**TB927.1.1720 (PPIase cyclophilin-type domain-containing protein), Trypanosoma brucei**

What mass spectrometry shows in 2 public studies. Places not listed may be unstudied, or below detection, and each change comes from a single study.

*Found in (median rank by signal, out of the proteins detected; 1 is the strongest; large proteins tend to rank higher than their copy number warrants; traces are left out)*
  bloodstream-form parasites (Trypanosoma brucei brucei with Mus musculus): #3700 of 5300 (1 study)

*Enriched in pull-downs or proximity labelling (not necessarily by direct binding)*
  KAP68 pull-down vs wild-type control pull-down [anti-tag immunoprecipitates from sonicated digitonin-enriched organelles of Trypanosoma brucei procyclic cells]: 2.5× (n=4, technical repeats)
  TAC53 pull-down vs control pull-down [mitochondria-enriched lysates of Trypanosoma brucei cells]: quantified only in TAC53 bait (n=3, technical repeats)